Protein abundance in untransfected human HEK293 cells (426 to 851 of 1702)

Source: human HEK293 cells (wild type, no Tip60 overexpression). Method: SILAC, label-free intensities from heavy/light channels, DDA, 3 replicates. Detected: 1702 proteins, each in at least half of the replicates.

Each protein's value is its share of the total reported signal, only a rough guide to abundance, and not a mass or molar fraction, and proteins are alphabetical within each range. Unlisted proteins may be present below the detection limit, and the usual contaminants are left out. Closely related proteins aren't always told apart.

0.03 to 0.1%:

- AARS1
- ABCE1
- ACACA
- ACO2
- ACTR1A
- AIFM1
- AK2
- ALDH9A1
- AP1B1
- ARPC2
- BANF1
- BSG
- CBX3
- CDC37
- CDC5L
- COPB1
- CORO1B
- COX7A2
- CTPS1
- CTSD
- CTTN
- CYB5R3
- DCTN2
- DDT/DDTL
- DEK
- ECI1
- EDF1
- EIF3E
- EIF3I
- EIF5B
- ELAVL1
- ELOC
- ETF1
- ETFB
- EWSR1
- FBL
- FLNC
- FUBP1
- GLUD1/GLUD2
- GNAI2
- GRPEL1
- GSPT1/GSPT2
- HADH
- HADHB
- HARS1
- HSD17B12
- HSP90AB4P
- IMMT
- KARS1
- KTN1
- LAP3
- LETM1
- LMAN1
- MACROH2A1
- MAP4
- MAT2A
- MDH1
- MSH6
- MTCH2
- NAA15
- NAP1L4
- NAT10
- NDUFAB1
- NIPSNAP3A
- NMT1
- NUDT21
- OTUB1
- OXCT1
- PABPC4
- PDHB
- PHPT1
- PLCH1
- PNP
- PRPS1/PRPS1L1
- PSMA1
- PSMA2
- PSMB3
- PSMB4
- PSMC4
- PSMC6
- PSMD12
- PSME3
- PUF60
- RAB14
- RAD23B
- RANBP2
- RECQL
- RPL15
- RPL26/RPL26L1
- RPL28
- RPL29
- RPL30
- RPL38
- RPN2
- RPS14
- RPS18
- RXRB
- SAE1
- SAR1A
- SEPTIN7
- SF3B2
- SLC25A11
- SLC3A2
- SMC2
- SNRPA
- SNRPD3
- SRP54
- SRP9
- SRSF1
- SSBP1
- SVIL
- TCOF1
- TLN1
- TNPO1
- UBE2I
- UBE2L3
- UBE2M
- UQCRC2
- USP7
- VAPB

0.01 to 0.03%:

- ACAD9
- ACOT7
- ACTN1
- ACTR2
- ADAR
- ADSS2
- AHSA1
- AIMP1
- AIP
- AK1
- AKAP12
- AKR1A1
- ALDH1B1
- ANP32E
- ANXA7
- AP2A1
- AP3D1
- APEX1
- APMAP
- APRT
- ARCN1
- ARPC4
- ATP5F1D
- ATP5MG
- ATP5PB
- ATP5PD
- ATP5PF
- ATP6V0D1
- ATP6V1E1
- ATRIP
- BAG2
- BASP1
- BCAP31
- BCCIP
- BCLAF1
- BTF3
- BUB3
- BZW1
- CAD
- CALU
- CAPNS1
- CAPZA1
- CAPZB
- CBR1
- CCAR1
- CCAR2
- CDK1
- CHCHD2/CHCHD2P9
- CHCHD3
- CHD4
- CISD1
- CMBL
- COPB2
- COPG1
- COPS6
- CPNE3
- CSTB
- CTBP2
- CTNNA1
- CUL4B
- CYC1
- DARS1
- DCTN1
- DDOST
- DDX18
- DDX19B/DDX19A
- DDX23
- DDX46
- DKC1
- DLAT
- DNAJC7
- DNM1L
- DPP3
- DPYSL2
- DRG1
- DYNLL1
- EBNA1BP2
- ECPAS
- EEF1A2
- EEF1E1
- EIF1/EIF1B
- EIF2AK2
- EIF2S1
- EIF3C/EIF3CL
- EIF3D
- EIF3G
- EIF3H
- EIF3J
- EIF3K
- EIF4G2
- EIF5
- EIF6
- ELOB
- EPB41L2
- EPS8L2
- ERLIN2
- ERO1A
- ESYT1
- FABP5
- FARSB
- FDXR
- FKBP10
- FUBP3
- GARS1
- GCN1
- GDI1
- GLOD4
- GNA11
- GOT1
- GSTK1
- GTF2I
- GTPBP4
- H1-10
- HAT1
- HCFC1
- HDAC2
- HDLBP
- HEXB
- HINT1
- HINT2
- HK1
- HNRNPH3
- HNRNPUL1
- HNRNPUL2
- HSBP1
- HSD17B4
- HSPB1
- HYOU1
- IDH1
- IDH2
- IDH3A
- IDH3B
- IKBIP
- ISYNA1
- ITGB1
- JPT2
- KAT5
- LAMTOR5
- LARP1
- LGALS1
- LMAN2
- LMNB2
- LONP1
- LPCAT2
- LSM4
- LUC7L2/FMC1
- LUC7L3
- MAGOHB
- MARCKSL1
- MARS1
- MCM5
- MCTS1
- ME2
- MRE11
- MSH2
- MTPN
- MTREX
- MYDGF
- MYH10
- NAA10
- NAA35
- NAXE
- NDUFA4
- NDUFS1
- NIP7
- NOP2
- NSF
- NUP62
- NUTF2
- PAIP1
- PCMT1
- PDAP1
- PDCD4
- PDCD5
- PDCD6IP
- PDLIM1
- PFDN2
- PFDN5
- PGM1
- PGRMC2
- PITPNB
- PITRM1
- PLIN3
- PMPCA
- POLR2H
- PPA2
- PPM1G
- PPP2R2A
- PRIM2
- PRMT5
- PSAT1
- PSMB5
- PSMB7
- PSMC1
- PSMC2
- PSMC3
- PSMD1
- PSMD4
- PSMD6
- PSMD7
- PSME1
- PSMF1
- PTMA
- PTMS
- PTPN1
- PYGL
- QARS1
- RAB1B/RAB1C
- RAB2A
- RAB6A/RAB6B
- RAD50
- RALY
- RAP1B/RAP1BL
- RBM14
- RBM25
- RBM39
- RBM8A
- RCC1
- RCC2
- RDX
- RFC3
- RNH1
- RNPEP
- RPA1
- RPL14
- RPL36
- RPL36A/RPL36AL
- RPL37A
- RPS15
- RPS26/RPS26P11
- RPS27
- RRM2
- RTN4
- RTRAF
- S100A10
- S100A11
- S100A13
- SAFB
- SARS1
- SCP2
- SDHA
- SEC63
- SEPTIN2
- SEPTIN9
- SFXN1
- SGTA
- SH3GLB1
- SKP1
- SLC1A5
- SLC25A1
- SLIRP
- SMARCA5
- SMC3
- SNRPA1
- SNRPC
- SNRPD1
- SNU13
- SNX2
- SRPRB
- SRRM2
- SRRT
- SRSF2
- SRSF5
- SRSF7
- SSRP1
- STOML2
- STT3A
- STUB1
- SUCLG1
- SUGT1
- SYNE2
- TFAM
- TFG
- TFRC
- THRAP3
- TIMM44
- TIMM50
- TMED10
- TMX1
- TOMM40
- TOMM70
- TPD52L2
- TPM4
- TPR
- TRA2B
- TRIP13
- TSN
- TUBB2A/TUBB2B
- TXNDC12
- TXNDC17
- TXNRD1
- UBA2
- UBE2V1/UBE2V2
- UPF1
- UQCRC1
- VARS1
- VAT1
- VBP1
- VPS35
- VTA1
- WARS1
- WDR1
- XPO5
- YBX1
- YWHAH
- ZMPSTE24